== Beta-arrestin-1 (Arrb1) in Mus musculus [Q8BWG8] ==

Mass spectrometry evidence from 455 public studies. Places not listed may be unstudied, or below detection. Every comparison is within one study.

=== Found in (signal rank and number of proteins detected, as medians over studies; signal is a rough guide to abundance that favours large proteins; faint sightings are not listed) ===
liver endothelial cells — no. 130 of 4100 (1 study)
glomeruli — no. 360 of 9700 (1 study)
liver sinusoidal endothelial cells — no. 380 of 6500 (1 study)
mesangial cells — no. 420 of 3500 (1 study)
glomerular endothelial cells — no. 470 of 4000 (1 study)
cone photoreceptors — no. 310 of 1100 (1 study)
small intestine — no. 820 of 6000 (2 studies, 180 to 1500)
kidney glomerulus — no. 1000 of 8800 (1 study)
neural retina — no. 880 of 6200 (2 studies, 320 to 1400)
peritoneal macrophages — no. 920 of 6800 (1 study)
dorsal root ganglion macrophages — no. 510 of 1900 (1 study)
lung — no. 860 of 5000 (21 studies, middle half 750 to 1100)
microglia — no. 980 of 6100 (8 studies, middle half 690 to 1600)
bone marrow inflammatory monocytes — no. 1000 of 6700 (1 study)
glomerulus — no. 830 of 4200 (5 studies, 750 to 2100)
olfactory bulb — no. 780 of 3600 (3 studies, 660 to 1900)
forebrain excitatory neurons — no. 940 of 4700 (1 study)
retina — no. 940 of 4500 (12 studies, middle half 110 to 1400)
frontal cortex — no. 920 of 4200 (3 studies, 900 to 1800)
bone marrow-derived macrophages (Mus musculus with Mycobacterium avium) — no. 670 of 2100 (1 study)
bone marrow-derived dendritic cells — no. 830 of 3200 (1 study)
peritoneal exudate cells — no. 1000 of 4700 (1 study)
T cells — no. 1300 of 7400 (1 study)
hematopoietic stem cells — no. 1100 of 4900 (2 studies, 690 to 1400)
lung tumor — no. 1100 of 5500 (1 study)
midbrain — no. 1100 of 5100 (1 study)
thalamus — no. 1500 of 8800 (1 study)
Hoxb8-derived macrophages — no. 1100 of 5100 (2 studies, 1100 to 1200)
nucleus accumbens — no. 960 of 3600 (2 studies, 860 to 1100)
forebrain — no. 1100 of 4700 (2 studies, 970 to 1300)
γδT17 cells — no. 1300 of 6100 (1 study)
lens fiber cells — no. 790 of 2300 (1 study)
cortico-hippocampal neurons — no. 1000 of 3800 (1 study)
spinal cord macrophages — no. 1500 of 8400 (1 study)
peritoneal mast cells — no. 1200 of 4700 (1 study)
cardiac endothelial cells — no. 800 of 2100 (1 study)
lung neutrophils — no. 1100 of 4000 (2 studies, 700 to 1500)
spleen — no. 1400 of 6600 (11 studies, middle half 1200 to 2100)
induced regulatory T cells — no. 1100 of 3800 (1 study)
cecum — no. 1200 of 4200 (1 study)
preosteoclasts — no. 1300 of 5600 (1 study)
corpus callosum — no. 1300 of 5100 (2 studies, 860 to 1700)
striatum — no. 1300 of 5400 (8 studies, middle half 1100 to 1800)
brainstem — no. 1300 of 5000 (2 studies, 970 to 1600)
splenic red pulp macrophages — no. 1500 of 6400 (1 study)
preMegE bone marrow progenitors — no. 1200 of 4200 (1 study)
ileum — no. 1500 of 6100 (1 study)
dorsal root ganglion — no. 1700 of 7900 (3 studies, 1500 to 1800)
MutuDC cells — no. 1500 of 6400 (1 study)
bEnd.3 cells — no. 1400 of 5300 (2 studies, 1300 to 1500)
primary neurons — no. 1900 of 9200 (1 study)
gonadal white adipocytes — no. 1700 of 7600 (1 study)
bone marrow-derived macrophages — no. 1400 of 5100 (11 studies, middle half 1300 to 1700)
hippocampal neurons — no. 1700 of 7300 (2 studies, 1600 to 1800)
brain — no. 1300 of 4400 (45 studies, middle half 1100 to 1600)
IMG microglial cells — no. 1800 of 7700 (2 studies, 1700 to 1900)
cortical neurons (Mus musculus with West Nile virus) — no. 1400 of 4800 (1 study)
prefrontal cortex — no. 1500 of 5600 (4 studies, 910 to 2000)
ventral tegmental area — no. 1200 of 3200 (1 study)
large intestine — no. 1800 of 7300 (1 study)
hypothalamus — no. 1500 of 5000 (8 studies, middle half 1400 to 1800)
fetal liver HSPCs — no. 1300 of 3800 (1 study)
cortex — no. 1400 of 4200 (3 studies, 950 to 2500)
cerebral cortex — no. 1400 of 4500 (15 studies, middle half 1100 to 1700)
proximal colon — no. 1600 of 5900 (1 study)
subcutaneous white adipose tissue — no. 1800 of 7100 (2 studies, 1700 to 1800)
gastric epithelial cells — no. 1400 of 4400 (1 study)
macrophages — no. 1600 of 5500 (2 studies, 970 to 2200)
hippocampus — no. 1400 of 4300 (41 studies, middle half 1200 to 1700)
lymph node T cells — no. 1800 of 7000 (1 study)
circle of Willis — no. 1400 of 4000 (1 study)
lung adenocarcinoma cells — no. 1600 of 5500 (1 study)
medial prefrontal cortex — no. 1100 of 2400 (1 study)
preCFU-E bone marrow progenitors — no. 1500 of 4400 (1 study)
distal colon — no. 1800 of 6000 (1 study)
pancreas — no. 2000 of 7400 (2 studies, 1900 to 2100)
immortalized bone marrow-derived macrophages — no. 1400 of 3900 (4 studies, 880 to 2800)
N9 microglia — no. 1800 of 6300 (1 study)
mast cells — no. 1900 of 6600 (1 study)
blood myeloid cells — no. 1800 of 6000 (1 study)
thoracic aorta — no. 2100 of 7900 (1 study)
reticulocytes — no. 1200 of 2500 (1 study)
leukemia stem cells — no. 1800 of 6100 (2 studies, 1500 to 2100)
cerebellum — no. 1500 of 3600 (11 studies, middle half 910 to 1800)
peripheral nerve — no. 1300 of 2900 (1 study)
gonadal adipose tissue — no. 2000 of 6400 (1 study)
sciatic nerve — no. 1800 of 5500 (6 studies, 1200 to 3100)
epididymal white adipose tissue — no. 1700 of 4800 (5 studies, 940 to 2100)
adipose tissue — no. 2000 of 6500 (1 study)
bone marrow — no. 1700 of 4400 (4 studies, 1100 to 2600)
muscle — no. 1500 of 3500 (1 study)
cortical neurons — no. 1800 of 5200 (8 studies, middle half 1500 to 2100)
cultured microglia — no. 2200 of 7000 (1 study)
visceral adipose tissue — no. 2400 of 8700 (1 study)
cultured hippocampal neurons — no. 1700 of 4400 (1 study)
synovial fluid cells — no. 1500 of 3100 (1 study)
blood progenitor cells — no. 2400 of 8300 (1 study)
activated splenocytes — no. 1900 of 5000 (1 study)
astrocytes — no. 2200 of 6800 (2 studies, 1100 to 3300)
bone marrow monocytes — no. 1700 of 4100 (1 study)
forearm bone — no. 2100 of 6400 (1 study)
spinal cord — no. 1500 of 3300 (5 studies, 1200 to 1900)
femur — no. 2100 of 6200 (1 study)
motor cortex — no. 1200 of 2100 (1 study)
cytotoxic T cells — no. 2200 of 6700 (4 studies, 1700 to 3100)
right atrium — no. 2000 of 5500 (2 studies, 1600 to 2400)
cortical cultures (Mus musculus with Human alphaherpesvirus 1) — no. 1700 of 4100 (1 study)
BV-2 cells — no. 1800 of 4300 (4 studies, 950 to 3200)
kidney — no. 2100 of 5800 (18 studies, middle half 1600 to 2500)
dentate gyrus — no. 1700 of 3800 (2 studies, 1600 to 1800)
podocytes — no. 2000 of 5500 (2 studies, 360 to 3700)
CD4+ T cells — no. 2300 of 7100 (7 studies, 1800 to 4300)
cortical cultures — no. 1800 of 4200 (1 study)
aorta — no. 1900 of 4600 (2 studies, 1700 to 2100)
stomach — no. 2500 of 7700 (3 studies, 1200 to 2800)
intestine — no. 2200 of 6000 (4 studies, 1400 to 4000)
activated T cells — no. 1400 of 2300 (1 study)
cerebrospinal fluid — no. 1500 of 2800 (1 study)
submandibular gland — no. 1800 of 3900 (1 study)
pelvis — no. 2300 of 6100 (1 study)
immortalized macrophages — no. 1700 of 3400 (2 studies, 880 to 2600)
left atrium — no. 2200 of 5300 (2 studies, 1800 to 2500)
calvaria — no. 2000 of 4600 (1 study)
NSC-34 cells — no. 2400 of 6300 (1 study)
marginal zone B cells — no. 2100 of 4900 (1 study)
splenic marginal zone B cells — no. 2100 of 4900 (1 study)
mixed forebrain culture — no. 1700 of 3300 (1 study)
CD8+ T cells — no. 2400 of 6500 (9 studies, middle half 2000 to 3300)
subcutaneous adipose tissue — no. 2800 of 8700 (1 study)
inhibitory forebrain neurons — no. 1900 of 3800 (1 study)
kidney tubules — no. 2400 of 6100 (2 studies, 1900 to 2900)
hematopoietic progenitor cells — no. 2500 of 6600 (1 study)
colon — no. 1900 of 3900 (9 studies, middle half 1600 to 2300)
bone marrow neutrophils — no. 2000 of 4000 (3 studies, 890 to 2100)
right ventricle — no. 2200 of 5100 (1 study)
alveolar type 2 cells — no. 1900 of 3700 (1 study)
sublingual gland — no. 2000 of 3900 (1 study)
dentate gyrus granule cell layer — no. 2000 of 3700 (1 study)
spleen T cells — no. 1900 of 3300 (1 study)
Th17 cells — no. 1800 of 3100 (1 study)
Purkinje cells — no. 1700 of 2600 (1 study)
nucleus pulposus — no. 2200 of 4300 (1 study)
B cells — no. 2600 of 6000 (1 study)
jejunum — no. 2900 of 7600 (2 studies, 2400 to 3500)
paw skin — no. 2800 of 6900 (2 studies, 2700 to 2900)
cortical GFP-negative cells — no. 2300 of 4700 (1 study)
naive CD8+ T cells — no. 2400 of 4700 (2 studies, 1400 to 3400)
osteoclasts — no. 2100 of 3400 (1 study)
cortical astrocytes — no. 2900 of 6500 (1 study)
skin fibroblasts — no. 2600 of 5400 (1 study)
brain endothelial cells — no. 2600 of 5500 (3 studies, 2500 to 3700)
RAW264.7 cells — no. 2600 of 5300 (3 studies, 2000 to 2900)
tendon — no. 2200 of 3600 (1 study)
AML cells — no. 2800 of 5600 (1 study)
Ba/F3 cells — no. 2700 of 5300 (2 studies, 2400 to 3100)
lineage-negative bone marrow cells — no. 2400 of 4000 (1 study)
AML12 cells — no. 2800 of 5800 (2 studies, 2800 to 2900)
brown adipose tissue — no. 2800 of 5600 (6 studies, 2100 to 3400)
heart left ventricle — no. 2700 of 5000 (3 studies, 2200 to 2800)
embryonic cerebral cortex — no. 3000 of 6200 (2 studies, 2600 to 3300)
J774A.1 cells — no. 2900 of 5900 (1 study)
Th2 cells — no. 3200 of 7200 (2 studies, 2400 to 4000)
liver — no. 2900 of 5700 (45 studies, middle half 2300 to 3300)
skeletal muscle — no. 2500 of 4200 (6 studies, 1900 to 4600)
Hoxb8-derived neutrophils — no. 2400 of 3900 (1 study)
neuroblastoma tumor — no. 3600 of 8200 (2 studies, 2800 to 4300)
cardiac outflow tract — no. 3100 of 6200 (1 study)
colon (Mus musculus with Citrobacter rodentium) — no. 2700 of 4700 (1 study)
hepatoma cells — no. 3700 of 8600 (1 study)
GT1-7 cells — no. 2400 of 3700 (1 study)
alveolar macrophages — no. 2600 of 4000 (1 study)
diaphragm — no. 3200 of 6100 (1 study)
colon epithelial cells — no. 3500 of 7300 (2 studies, 3300 to 3700)
spinal cord stem cell cultures — no. 3600 of 7700 (1 study)
hippocampal CA pyramidal cell layer — no. 2500 of 3800 (1 study)
natural killer cells — no. 2800 of 4600 (1 study)
spleen B cells — no. 3200 of 5900 (2 studies, 3000 to 3400)
left ventricle — no. 3000 of 5100 (2 studies, 2400 to 3600)
Hoxb8 progenitor cells — no. 3000 of 4800 (1 study)
intestinal organoids — no. 3200 of 5300 (2 studies, 3100 to 3300)
embryo head — no. 3800 of 7400 (1 study)
activated B cells — no. 3900 of 7800 (2 studies, 2900 to 4900)
ovary — no. 3700 of 6900 (2 studies, 3200 to 4200)
thymus — no. 4000 of 7900 (2 studies, 3900 to 4000)
intestinal epithelial cells — no. 3900 of 7300 (1 study)
naive CD4+ T cells — no. 3100 of 4500 (1 study)
iKras PDAC cells — no. 3400 of 5100 (1 study)
small intestine epithelium — no. 3300 of 4900 (1 study)
heart — no. 3500 of 5200 (8 studies, middle half 3000 to 3700)
head — no. 3800 of 5800 (1 study)
tenocytes — no. 4000 of 6200 (1 study)
cancer-associated fibroblasts — no. 3800 of 5500 (1 study)
testis — no. 4800 of 8400 (3 studies, 4700 to 5000)
embryonic fibroblasts — no. 4700 of 7700 (3 studies, 3400 to 5100)
lung fibroblasts — no. 4800 of 7100 (1 study)
posterior presomitic mesoderm — no. 5100 of 7400 (1 study)
somites — no. 5300 of 7800 (1 study)
Hepa 1-6 cells — no. 5400 of 7800 (1 study)

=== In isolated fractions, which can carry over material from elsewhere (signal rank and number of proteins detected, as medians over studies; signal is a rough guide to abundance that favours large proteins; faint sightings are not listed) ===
cortical neuron neurites, neurites — no. 530 of 4500 (1 study)
blood plasma, extracellular vesicles — no. 330 of 1500 (1 study)
retina, membranes — no. 650 of 4200 (1 study)
cerebral cortex, cytosol — no. 1100 of 8200 (1 study)
cortical neuron soma, soma — no. 990 of 5800 (1 study)
hippocampus, cytosol — no. 1200 of 7800 (1 study)
cerebral cortex, synaptoneurosomes — no. 1300 of 8600 (1 study)
lung, nuclear extract — no. 1300 of 7400 (1 study)
bone marrow, cytoplasm — no. 1400 of 7300 (1 study)
brain microvessels, microvascular fragments — no. 1800 of 9100 (1 study)
cerebral cortex, synaptosomes — no. 1900 of 8100 (1 study)
hippocampus, synaptosomes — no. 2400 of 8100 (1 study)

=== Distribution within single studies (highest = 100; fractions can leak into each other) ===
right atrium 100, left atrium 73, right ventricle 50, left ventricle 36
brain 100, kidney 54, liver 41
microglia 100, BV-2 cells 37, cultured microglia 31
brain 100, kidney 52, liver 50
lung 100, spleen 67, brain 59, small intestine 40, down to heart 9
dorsal spinal cord 100, dorsal root ganglion 96, sciatic nerve 91, paw skin 39
cone photoreceptors 100, retina 16, rod photoreceptors 10

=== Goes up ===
MYCi361 vs untreated, both activated [primary B cells from mouse lymph nodes]: 1.7-fold (n=3)
Dot1l knockout vs wild type [mouse CD8 T cells activated and expanded in culture for 8 days]: 3.4-fold (n=4)
SGC-0946 vs DMSO [mouse CD8 T cells activated and expanded in culture for 8 days]: 2.8-fold (n=4)
day 3 vs day 0 of reprogramming, wild-type [mouse embryonic fibroblasts and early iPSC colonies during reprogramming with Yamanaka factors]: 3.4-fold (n=3)
day 3 vs day 0 of reprogramming, CYLD-deficient [mouse embryonic fibroblasts and early iPSC colonies during reprogramming with Yamanaka factors]: 3.3-fold (n=3)
50 nM rapamycin (40 h) vs DMSO in Elp3 knockout cells [mouse EPP2 pancreatic cancer cells with doxycycline-induced Cas9]: 1.5-fold (n=5)
differentiated enterocyte-like state (Wnt inhibition with IWP-2) vs crypt-like state (Wnt stimulation with CHIR99021) [mini-gut organoids grown from mouse Lgr5+ intestinal stem cells in Matrigel]: 3.5-fold (n=3)
differentiated (Wnt inhibition, IWP-2) vs crypt-like (Wnt stimulation, CHIR99021) [mini-gut organoids grown in Matrigel from mouse Lgr5+ intestinal stem cells]: 3.5-fold (n=3)
unilateral ureteral obstruction vs sham operation [kidney of adult mice]: 4.2-fold (n=5)
450 mOsm/l medium vs 350 mOsm/l control, both at 37 °C [quiescent primary lung fibroblasts from mice, grown to confluence in culture]: 1.4-fold (n=2)
tirapazamine-resistant subline (kept in 5 µM tirapazamine) vs parental line [mouse MH22a hepatoma cells]: 1.4-fold (n=3)
Pkp2 conditional knockout vs control [right ventricle of mice]: 1.4-fold (n=5)

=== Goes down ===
LPS + IL-4 stimulation vs naive [primary B cells from mouse lymph nodes, activated in culture]: 5.7-fold (n=3)
activated vs naive [primary B cells from mouse lymph nodes]: 3.6-fold (n=3)
LPS and IL-4 (24 h) vs naive [CD19+ B cells sorted from lymph nodes of adult C57BL/6 mice]: 3-fold (n=3)
anti-CD40 + IL-4 (40 h) vs naive [B cells purified from lymph nodes of adult C57BL/6 mice]: 9.6-fold (n=3)
anti-IgM (40 h) vs naive [B cells purified from lymph nodes of adult C57BL/6 mice]: 5.3-fold (n=3)
anti-IgM + anti-CD40 (40 h) vs naive [B cells purified from lymph nodes of adult C57BL/6 mice]: 8.1-fold (n=3)
anti-IgM + anti-CD40 + IL-4 (40 h) vs naive [B cells purified from lymph nodes of adult C57BL/6 mice]: 15-fold (n=3)
anti-IgM + IL-4 (40 h) vs naive [B cells purified from lymph nodes of adult C57BL/6 mice]: 8.7-fold (n=3)
chronic inflammation vs control, in CD11b-low precursors [Ly6C-high CD11b-low monocytes (homeostatic osteoclast precursors) sorted from bone marrow of mice]: 1.6-fold (n=4)
CD3/CD28 activation for 24 h vs non-stimulated, empty vector [primary CD4+ T cells from mice transduced with an empty vector]: 1.6-fold (n=4)
CD3/CD28 activation for 48 h vs non-stimulated, empty vector [primary CD4+ T cells from mice transduced with an empty vector]: 2.2-fold (n=4)
CD3/CD28 stimulation for 48 h vs not stimulated, Foxk1 knockout [CD8+ T cells from wild-type mice]: 4.4-fold (n=4)
wild-type C. rodentium-attached cells (6 dpi) vs uninfected [EpCAM+ colonic epithelial cells sorted from distal colon of C57BL/6 mice]: 2.1-fold (n=3)
CRM12 C. rodentium-attached cells (6 dpi) vs uninfected [EpCAM+ colonic epithelial cells sorted from distal colon of C57BL/6 mice]: 2.1-fold (n=3)
Usp30 knockout vs wild type, both restimulated with anti-CD3 for 4.5 h plus cycloheximide [in vitro activated cytotoxic T lymphocytes from mouse, maintained in IL-2]: 1.6-fold (n=4)
CYLD-deficient vs wild-type, day 3 of reprogramming [mouse embryonic fibroblasts and early iPSC colonies during reprogramming with Yamanaka factors]: 2.1-fold (n=3)
CYLD-deficient vs wild-type, day 4 of reprogramming [mouse embryonic fibroblasts and early iPSC colonies during reprogramming with Yamanaka factors]: 2.6-fold (n=3)
Elp3 knockout vs control, both DMSO [mouse EPP2 pancreatic cancer cells with doxycycline-induced Cas9]: 1.7-fold (n=5)
Pam3CSK4 priming then transfected Kdo2-lipid A vs untreated [immortalized bone-marrow-derived macrophages from mice]: 2.2-fold (n=3)
LPS (6 h) vs untreated [immortalized mouse macrophages (wild type)]: 1.9-fold (n=3)
LPS (24 h) vs untreated [immortalized mouse macrophages (wild type)]: 1.8-fold (n=3)
LPS (24 h) vs untreated, in MARCKS knockout cells [immortalized mouse macrophages with CRISPR MARCKS knockout]: 1.8-fold (n=3)
wild-type Citrobacter rodentium infection vs uninfected [intestinal epithelial cells isolated from the colon of mice]: 1.7-fold (n=2)
lanifibranor (30 mg/kg, 21 days) vs vehicle [liver of female Lal-/- (lysosomal acid lipase-deficient) mice]: 1.7-fold (n=4)
32 °C vs 37 °C, both in 350 mOsm/l medium [quiescent primary lung fibroblasts from mice, grown to confluence in culture]: 1.3-fold (n=2)
APP NL-G-F knock-in vs wild type, 12 months old [CD11b-positive microglia isolated from cerebrum of mice]: 1.6-fold (n=3)
24 h activation with anti-CD3/CD28 vs resting, young mice [naive CD4+ T cells purified from spleens of mice]: quantified only in young naive (n=3)
LPS vs untreated, in ROSA control knockout cells [RAW264.7-Dox-Cas9 mouse macrophage cells with Cas9 induced by doxycycline]: 2-fold (n=3)
rd10 retinal degeneration vs wild type [retinas of young adult C57BL/6J mice raised in the dark until P28 then in cyclic light]: 5.1-fold (n=6)
cold (5 °C) vs thermoneutral (30 °C), 3 weeks [subcutaneous white adipose tissue of male C57BL/6J mice]: 1.6-fold (n=5)
smooth muscle-specific LRP1 knockout vs wild type [superior mesenteric artery of 14-week-old mice]: quantified only in wild type (n=4)

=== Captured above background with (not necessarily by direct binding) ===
β17-mCherry pull-down vs mCherry alone [anti-mCherry immunoprecipitates from lentivirally transduced primary cortical neurons of mouse embryos cultured in vitro]: 3.6-fold (n=4)

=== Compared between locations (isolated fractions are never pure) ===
brain capillary fraction vs whole brain lysate [Mus musculus]: 7.3-fold lower (n=4)
isolated brain endothelial cells vs full brain tissue [Mus musculus]: 3.2-fold lower (n=4)
heart vs skeletal muscle [Mus musculus]: 3.4-fold lower (n=4)
kidney vs brain [Mus musculus]: 1.9-fold lower (n=2)
kidney vs liver, ZT7 [Mus musculus nuclear extract]: 1.6-fold higher (n=3)
left atrium vs left ventricle [heart tissue of mice]: 2-fold higher (n=3)
liver vs brain [Mus musculus]: 2.4-fold lower (n=2)
liver vs brain [Mus musculus]: 2-fold lower (n=2)
lung vs liver, ZT7 [Mus musculus nuclear extract]: 14-fold higher (n=3)
lung vs liver, ZT10 [Mus musculus nuclear extract]: 6.9-fold higher (n=3)
pDC vs cDC1 [Mus musculus]: 3.3-fold lower (n=4)
pDC vs cDC2 [Mus musculus]: 2.1-fold lower (n=4)
right atrium vs right ventricle [heart tissue of mice]: 2-fold higher (n=3)

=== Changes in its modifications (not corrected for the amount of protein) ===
S412 phosphorylation (Q8BWG8): EPO vs untreated, wild-type JAK2 [mouse Ba/F3 pro-B cells expressing JAK2]: 2.1-fold lower (n=4)
S412 phosphorylation (Q8BWG8): 72 h of epiblast-like cell induction vs untreated [mouse embryonic stem cells (E14TG2a) differentiated towards epiblast-like cells]: quantified only in 72 h (n=4)
S412 phosphorylation (Q8BWG8): 450 mOsm/l medium vs 350 mOsm/l control, both at 37 °C [quiescent primary lung fibroblasts from mice, grown to confluence in culture]: 1.4-fold higher (n=2)
S412 phosphorylation (Q8BWG8): Fgfr2 lacking exon 18 vs full-length Fgfr2 [mouse NMuMG mammary epithelial cells stably expressing the indicated construct]: quantified only in Fgfr2-FL (n=4)